## Protein content of intestinal tissue from saline-treated female mice [1-331 of 2649]

Intestinal tissue was collected from adult female mice one month after a course of saline injections. These mice were the controls in a study of combined doxorubicin, cyclophosphamide and paclitaxel (AC-T) chemotherapy, a breast cancer regimen. The study asked how this chemotherapy affects the gut, the gut microbiome and cognition. The tissue was taken whole, so it includes the epithelium, the muscular wall and material from the lumen.

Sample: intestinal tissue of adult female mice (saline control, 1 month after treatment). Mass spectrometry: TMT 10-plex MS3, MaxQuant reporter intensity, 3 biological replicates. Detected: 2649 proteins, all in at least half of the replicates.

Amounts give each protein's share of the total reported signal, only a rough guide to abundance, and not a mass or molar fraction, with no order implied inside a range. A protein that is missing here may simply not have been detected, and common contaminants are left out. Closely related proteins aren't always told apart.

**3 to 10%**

| Symbol | Protein name |
| --- | --- |
| Alb | Albumin |
| Amy2a5 | Pancreatic alpha-amylase 2a5 |

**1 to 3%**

| Gene | Name |
| --- | --- |
| Aldob | Fructose-bisphosphate aldolase B |
| Eno1 | Alpha-enolase |
| Fabp1 | Fatty acid-binding protein, liver |
| Flna | Filamin-A |
| Mdh2 | Malate dehydrogenase, mitochondrial |
| Mgam | Sucrase-isomaltase, intestinal |
| P4hb | Protein disulfide-isomerase |
| Sis | Sucrase-isomaltase, intestinal |

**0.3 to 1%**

| Gene name | Name |
| --- | --- |
| Actb | Actin, cytoplasmic 1 |
| Actn4 | Alpha-actinin-4 |
| Adh6a | Alcohol dehydrogenase 6A (class V) |
| Ahcy | Adenosylhomocysteinase |
| Aldh1a1 | Aldehyde dehydrogenase 1A1 |
| Anpep | Aminopeptidase N |
| Atp1b1 | Sodium/potassium-transporting ATPase subunit beta-1 |
| Calr | Calreticulin |
| Canx | Calnexin |
| Cat | Catalase |
| Cel | Bile salt-activated lipase |
| Ces2c | Acylcarnitine hydrolase |
| Ces2e | Pyrethroid hydrolase Ces2e |
| Ckmt1 | Creatine kinase U-type, mitochondrial |
| Cndp2 | Cytosolic non-specific dipeptidase |
| Ctrb1 | Chymotrypsinogen B |
| Eef2 | Elongation factor 2 |
| Fabp2 | Fatty acid-binding protein, intestinal |
| Fcgbp | Mucin-2 |
| Flnb | Filamin-B |
| Gpi | Glucose-6-phosphate isomerase |
| Hspa5 | Endoplasmic reticulum chaperone BiP |
| Hspa8 | Heat shock cognate 71 kDa protein |
| Idh1 | Isocitrate dehydrogenase [NADP] cytoplasmic |
| Krt19 | Keratin, type I cytoskeletal 19 |
| Krt8 | Keratin, type II cytoskeletal 8 |
| Ldha | L-lactate dehydrogenase A chain |
| Mdh1 | Malate dehydrogenase, cytoplasmic |
| Mtarc2 | Mitochondrial amidoxime reducing component 2 |
| Mttp | Microsomal triglyceride transfer protein large subunit |
| Myh11 | Myosin-11 |
| Myh9 | Myosin-9 |
| Nme2 | Nucleoside diphosphate kinase B |
| Oat | Ornithine aminotransferase, mitochondrial |
| Pdia2 | Protein disulfide-isomerase A2 |
| Pdia4 | Protein disulfide-isomerase A4 |
| Pfn1 | Profilin-1 |
| Pkm | Pyruvate kinase PKM |
| Pls1 | Plastin-1 |
| Ppia | Peptidyl-prolyl cis-trans isomerase A |
| Prdx1 | Peroxiredoxin-1 |
| Rbp2 | Retinol-binding protein 2 |
| Rps27a/Uba52/Ubb/… | Ubiquitin-ribosomal protein eS31 fusion protein |
| Sdha | Succinate dehydrogenase [ubiquinone] flavoprotein subunit, mitochondrial |
| Sod1 | Superoxide dismutase [Cu-Zn] |
| Sptan1 | Spectrin alpha chain, non-erythrocytic 1 |
| Taldo1 | Transaldolase |
| Tf | Serotransferrin |
| Tkt | Transketolase |
| Tpi1 | Triosephosphate isomerase |
| Txn | Thioredoxin |
| Vcl | Vinculin |
| Xdh | Xanthine dehydrogenase/oxidase |

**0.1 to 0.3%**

| Symbol | Name |
| --- | --- |
| Acadl | Long-chain specific acyl-CoA dehydrogenase, mitochondrial |
| Ace | Angiotensin-converting enzyme |
| Aco2 | Aconitate hydratase, mitochondrial |
| Acsl1 | Long-chain-fatty-acid--CoA ligase 1 |
| Actn1 | Alpha-actinin-1 |
| Ada | Adenosine deaminase |
| Adh5 | Alcohol dehydrogenase class-3 |
| Akp3 | Alkaline phosphatase |
| Akr1a1 | Aldo-keto reductase family 1 member A1 |
| Akr1c13 | Aldo-keto reductase family 1 member C13 |
| Aldh1l1 | Cytosolic 10-formyltetrahydrofolate dehydrogenase |
| Aldh2 | Aldehyde dehydrogenase, mitochondrial |
| Aldh3a2 | Aldehyde dehydrogenase family 3 member A2 |
| Aldoa | Fructose-bisphosphate aldolase A |
| Arcn1 | Coatomer subunit delta |
| Arg2 | Arginase-2, mitochondrial |
| Atp1a1 | Sodium/potassium-transporting ATPase subunit alpha-1 |
| Bpnt1 | 3'(2'),5'-bisphosphate nucleotidase 1 |
| C3 | Complement C3 |
| Calm3/Calm2/Calm1 | Calmodulin-3 |
| Cap1 | Adenylyl cyclase-associated protein 1 |
| Cdh1 | Cadherin-1 |
| Cdh17 | Cadherin-17 |
| Cela1 | Chymotrypsin-like elastase family member 1 |
| Cela2a | Chymotrypsin-like elastase family member 2A |
| Cela3b | Chymotrypsin-like elastase family member 3B |
| Ces1c | Carboxylesterase 1C |
| Ces1d | Carboxylesterase 1D |
| Ces1f | Carboxylesterase 1F |
| Ckb | Creatine kinase B-type |
| Clca1 | Calcium-activated chloride channel regulator 1 |
| Clca4b | Chloride channel accessory 4B |
| Cpa1 | Carboxypeptidase A1 |
| Cpb1 | Carboxypeptidase B |
| Cpt2 | Carnitine O-palmitoyltransferase 2, mitochondrial |
| Cs | Citrate synthase, mitochondrial |
| Ctrl | Chymopasin |
| Cycs | Cytochrome c, somatic |
| Decr1 | 2,4-dienoyl-CoA reductase [(3E)-enoyl-CoA-producing], mitochondrial |
| Des | Desmin |
| Dld | Dihydrolipoyl dehydrogenase, mitochondrial |
| Dpp3 | Dipeptidyl peptidase 3 |
| Dpp4 | Dipeptidyl peptidase 4 |
| Dpyd | Dihydropyrimidine dehydrogenase [NADP(+)] |
| Eef1a1 | Elongation factor 1-alpha 1 |
| Eef1g | Elongation factor 1-gamma |
| Enpep | Glutamyl aminopeptidase |
| Ephx1 | Epoxide hydrolase 1 |
| Fabp4 | Fatty acid-binding protein, adipocyte |
| Fasn | Fatty acid synthase |
| Fth1 | Ferritin heavy chain |
| Galm | Galactose mutarotase |
| Gatd3 | Glutamine amidotransferase-like class 1 domain-containing protein 3, mitochondrial |
| Gda | Guanine deaminase |
| Gdi2 | Rab GDP dissociation inhibitor beta |
| Ggt1 | Glutathione hydrolase 1 proenzyme |
| Glod4 | Glyoxalase domain-containing protein 4 |
| Glod5 | Glyoxalase domain-containing protein 5 |
| Glrx | Glutaredoxin-1 |
| Glud1 | Glutamate dehydrogenase 1, mitochondrial |
| Gnb1 | Guanine nucleotide-binding protein G(I)/G(S)/G(T) subunit beta-1 |
| Got2 | Aspartate aminotransferase, mitochondrial |
| Gpd2 | Glycerol-3-phosphate dehydrogenase, mitochondrial |
| Gsta4 | Glutathione S-transferase A4 |
| Gstm1 | Glutathione S-transferase Mu 1 |
| Gstm2 | Glutathione S-transferase Mu 2 |
| Gsto1 | Glutathione S-transferase omega-1 |
| H3c2/H3c1 | Histone H3.2 |
| Hadh | Hydroxyacyl-coenzyme A dehydrogenase, mitochondrial |
| Hbb-b1 | Hemoglobin subunit beta-1 |
| Khk | Ketohexokinase |
| Krt20 | Keratin, type I cytoskeletal 20 |
| Lap3 | Cytosol aminopeptidase |
| Lcp1 | Plastin-2 |
| Lct | Lactase/phlorizin hydrolase |
| Lgals4 | Galectin-4 |
| Lta4h | Leukotriene A-4 hydrolase |
| Maoa | Amine oxidase [flavin-containing] A |
| Maob | Amine oxidase [flavin-containing] B |
| Me2 | NAD-dependent malic enzyme, mitochondrial |
| Mme | Neprilysin |
| Muc2 | Mucin-2 |
| Mvp | Major vault protein |
| Mylk | Myosin light chain kinase, smooth muscle |
| Ogdh | 2-oxoglutarate dehydrogenase complex component E1 |
| Otc | Ornithine transcarbamylase, mitochondrial |
| Pa2g4 | Proliferation-associated protein 2G4 |
| Park7 | Parkinson disease protein 7 homolog |
| Pdia3 | Protein disulfide-isomerase A3 |
| Pepd | Xaa-Pro dipeptidase |
| Pgam1 | Phosphoglycerate mutase 1 |
| Pgk1 | Phosphoglycerate kinase 1 |
| Pgm1 | Phosphoglucomutase-1 |
| Pitpna | Phosphatidylinositol transfer protein alpha isoform |
| Plcb3 | 1-phosphatidylinositol 4,5-bisphosphate phosphodiesterase beta-3 |
| Pnlip | Pancreatic triacylglycerol lipase |
| Pnliprp1 | Inactive pancreatic lipase-related protein 1 |
| Ppa1 | Inorganic pyrophosphatase |
| Prdx2 | Peroxiredoxin-2 |
| Prdx5 | Peroxiredoxin-5, mitochondrial |
| Prep | Prolyl endopeptidase |
| Prss2 | Anionic trypsin-2 |
| Prss3b | trypsin |
| Psma1 | Proteasome subunit alpha type-1 |
| Psma6 | Proteasome subunit alpha type-6 |
| Pzp | Pregnancy zone protein |
| Q91V76 | Ester hydrolase C11orf54 homolog |
| Rab1a | small monomeric GTPase |
| Rdh7 | Retinol dehydrogenase 7 |
| Rpl12 | Large ribosomal subunit protein uL11 |
| Sdhb | Succinate dehydrogenase [ubiquinone] iron-sulfur subunit, mitochondrial |
| Selenbp1/Selenbp2 | Methanethiol oxidase |
| Serpina1d | Alpha-1-antitrypsin 1-4 |
| Serpinb1a | Leukocyte elastase inhibitor A |
| Serpinb6 | Serpin B6 |
| Slc25a5 | ADP/ATP translocase 2 |
| Slc3a2 | Amino acid transporter heavy chain SLC3A2 |
| Sod2 | Superoxide dismutase [Mn], mitochondrial |
| Sord | Sorbitol dehydrogenase |
| Sptbn1 | Spectrin beta chain, non-erythrocytic 1 |
| Tpm3-rs7 | Tropomyosin 3, related sequence 7 |
| Tpt1 | Translationally-controlled tumor protein |
| Try4 | Trypsin-4 |
| Txnrd1 | Thioredoxin reductase 1, cytoplasmic |
| Vapa | Vesicle-associated membrane protein-associated protein A |
| Vat1 | Synaptic vesicle membrane protein VAT-1 homolog |
| Vcp | Transitional endoplasmic reticulum ATPase |
| Vdac1 | Non-selective voltage-gated ion channel VDAC1 |
| Vdac2 | Non-selective voltage-gated ion channel VDAC2 |
| Vil1 | Villin-1 |
| Wdr1 | WD repeat-containing protein 1 |
| Xpnpep1 | Xaa-Pro aminopeptidase 1 |
| Ywhae | 14-3-3 protein epsilon |
| Ywhaz | 14-3-3 protein zeta/delta |

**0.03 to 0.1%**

| Gene name | Protein name |
| --- | --- |
| Aadac | Arylacetamide deacetylase |
| Acox1 | Peroxisomal acyl-coenzyme A oxidase 1 |
| Acy1 | Aminoacylase-1 |
| Adh1 | Alcohol dehydrogenase 1 |
| Adk | Adenosine kinase |
| Akr1b1 | Aldo-keto reductase family 1 member B1 |
| Akr1b7 | Aldo-keto reductase family 1 member B7 |
| Akr1e2 | 1,5-anhydro-D-fructose reductase |
| Aldh9a1 | 4-trimethylaminobutyraldehyde dehydrogenase |
| Alpi | Alkaline phosphatase |
| Anxa5 | Annexin A5 |
| Aoc1 | Diamine oxidase [copper-containing] |
| Aoc3 | Amine oxidase [copper-containing] 3 |
| Ap2a2 | AP-2 complex subunit alpha-2 |
| Ap2b1 | AP-2 complex subunit beta |
| Apeh | Acylamino-acid-releasing enzyme |
| Arf1/Arf3/Arf2 | ADP-ribosylation factor 1 |
| Arhgdia | Rho GDP-dissociation inhibitor 1 |
| Arpc2 | Actin-related protein 2/3 complex subunit 2 |
| Asl | Argininosuccinate lyase |
| Atic | Bifunctional purine biosynthesis protein ATIC |
| Atp5f1a | ATP synthase F(1) complex subunit alpha, mitochondrial |
| Atp5f1c | ATP synthase F(1) complex subunit gamma, mitochondrial |
| Bche | Cholinesterase |
| Blmh | Bleomycin hydrolase |
| Capn1 | Calpain-1 catalytic subunit |
| Capza2 | F-actin-capping protein subunit alpha-2 |
| Capzb | F-actin-capping protein subunit beta |
| Casp6 | Caspase-6 |
| Cdhr2 | Cadherin-related family member 2 |
| Cltc | Clathrin heavy chain 1 |
| Col6a3 | Collagen, type VI, alpha 3 |
| Copa | Coatomer subunit alpha |
| Copb2 | Coatomer subunit beta' |
| Coro1b | Coronin-1B |
| Coro1c | Coronin-1C |
| Cpne3 | Copine-3 |
| Cps1 | Carbamoyl-phosphate synthase [ammonia], mitochondrial |
| Crot | Peroxisomal carnitine O-octanoyltransferase |
| Cth | Cystathionine gamma-lyase |
| Ctnna1 | Catenin alpha-1 |
| Ctnnb1 | Catenin beta-1 |
| Cyb5r3 | NADH-cytochrome b5 reductase 3 |
| Cyp2c65 | unspecific monooxygenase |
| Ddb1 | DNA damage-binding protein 1 |
| Ddt | D-dopachrome decarboxylase |
| Ddx1 | ATP-dependent RNA helicase DDX1 |
| Dhrs11 | Dehydrogenase/reductase SDR family member 11 |
| Dhrs4 | Dehydrogenase/reductase SDR family member 4 |
| Dpep1 | Dipeptidase 1 |
| Eif4a1 | Eukaryotic initiation factor 4A-I |
| Enpp3 | Ectonucleotide pyrophosphatase/phosphodiesterase family member 3 |
| Erap1 | Endoplasmic reticulum aminopeptidase 1 |
| Erp44 | Endoplasmic reticulum resident protein 44 |
| Etfa | Electron transfer flavoprotein subunit alpha, mitochondrial |
| Fahd1 | Oxaloacetate tautomerase FAHD1, mitochondrial |
| Fh | Fumarate hydratase, mitochondrial |
| Fkbp4 | Peptidyl-prolyl cis-trans isomerase FKBP4 |
| Flnc | Filamin-C |
| Ftl1 | Ferritin light chain 1 |
| Ganab | Neutral alpha-glucosidase AB |
| Gapdh | Glyceraldehyde-3-phosphate dehydrogenase |
| Glo1 | Lactoylglutathione lyase |
| Gmds | GDP-mannose 4,6 dehydratase |
| Got1 | Aspartate aminotransferase, cytoplasmic |
| Gpt | Alanine aminotransferase 1 |
| Gpx1 | Glutathione peroxidase 1 |
| Gpx4 | Phospholipid hydroperoxide glutathione peroxidase GPX4 |
| Gsr | Glutathione reductase, mitochondrial |
| Gss | Glutathione synthetase |
| Gsta1/Gsta2 | Glutathione S-transferase A1 |
| Gstp1/Gstp2 | Glutathione S-transferase P 1 |
| Gzma | Granzyme A |
| H4c1 | Histone H4 |
| Hnrnpf | Heterogeneous nuclear ribonucleoprotein F |
| Hprt1 | Hypoxanthine-guanine phosphoribosyltransferase |
| Hpx | Hemopexin |
| Hsd17b4 | Peroxisomal multifunctional enzyme type 2 |
| Hsp90ab1 | Heat shock protein HSP 90-beta |
| Hspa9 | Stress-70 protein, mitochondrial |
| Hspg2 | Basement membrane-specific heparan sulfate proteoglycan core protein |
| Igha | Ig alpha chain C region |
| Impa1 | Inositol monophosphatase 1 |
| Iqgap1 | Ras GTPase-activating-like protein IQGAP1 |
| Itga6 | Integrin alpha-6 |
| Itgb1 | Integrin beta-1 |
| Ivd | Isovaleryl-CoA dehydrogenase, mitochondrial |
| Klk1 | Kallikrein-1 |
| Lamc1 | Laminin subunit gamma-1 |
| Lgals2 | Galectin-2 |
| Lmna | Prelamin-A/C |
| Lrrc59 | Leucine-rich repeat-containing protein 59 |
| Myh14 | Myosin-14 |
| Myl6 | Myosin light polypeptide 6 |
| Myo1a | Unconventional myosin-Ia |
| Npc1l1 | NPC1-like intracellular cholesterol transporter 1 |
| Nqo1 | NAD(P)H dehydrogenase [quinone] 1 |
| Pbld2 | Phenazine biosynthesis-like domain-containing protein 2 |
| Pdzk1 | Na(+)/H(+) exchange regulatory cofactor NHE-RF3 |
| Pgm2 | Phosphopentomutase |
| Pigr | Polymeric immunoglobulin receptor |
| Pklr | Pyruvate kinase PKLR |
| Pnp | Purine nucleoside phosphorylase |
| Por | NADPH--cytochrome P450 reductase |
| Ppib | Peptidyl-prolyl cis-trans isomerase B |
| Psma3 | Proteasome subunit alpha type-3 |
| Psma4 | Proteasome subunit alpha type-4 |
| Psma5 | Proteasome subunit alpha type-5 |
| Psma7 | Proteasome subunit alpha type-7 |
| Psmb10 | Proteasome subunit beta type-10 |
| Psmb2 | Proteasome subunit beta type-2 |
| Ptgr1 | Prostaglandin reductase 1 |
| Rab11b/Rab11a | Ras-related protein Rab-11B |
| Reg1 | Lithostathine-1 |
| Rhoa | Transforming protein RhoA |
| Rnh1 | Ribonuclease inhibitor |
| Rps3 | Small ribosomal subunit protein uS3 |
| S100a6 | Protein S100-A6 |
| Scin | Scinderin |
| Serpini2 | Serpin I2 |
| Set | Protein SET |
| Sh3bgrl | Adapter Sh3bgrl |
| Strap | Serine-threonine kinase receptor-associated protein |
| Tagln2 | Transgelin-2 |
| Tfg | TFG protein |
| Tfrc | Transferrin receptor protein 1 |
| Tkfc | Triokinase/FMN cyclase |
| Tpm1 | Tropomyosin 1, alpha |
| Treh | Trehalase |
| Try10 | trypsin |
| Uba1 | Ubiquitin-like modifier-activating enzyme 1 |
| Uqcrc1 | Cytochrome b-c1 complex subunit 1, mitochondrial |
| Uqcrfs1 | Cytochrome b-c1 complex subunit Rieske, mitochondrial |
| Vim | Vimentin |

Absorptive enterocyte proteins rank high, among them sucrase-isomaltase, the liver and intestinal fatty acid-binding proteins, microsomal triglyceride transfer protein, retinol-binding protein 2, aldolase B and aminopeptidase N. Smooth-muscle myosin-11 comes from the gut wall. Pancreatic amylase, chymotrypsinogen B and bile salt-activated lipase most likely come from digestive secretions in the lumen, and albumin and serotransferrin from blood, rather than from intestinal cells themselves.